Title: XP_003123542.1, 6-phosphogluconolactonase isoform X1 in Sus scrofa

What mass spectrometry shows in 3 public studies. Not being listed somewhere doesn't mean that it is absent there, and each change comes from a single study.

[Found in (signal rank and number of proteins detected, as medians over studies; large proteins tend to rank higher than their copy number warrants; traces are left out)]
skeletal muscle — #930 of 2100 (1 study)
heart — #900 of 1700 (1 study)
muscle satellite cells — #1400 of 2700 (1 study)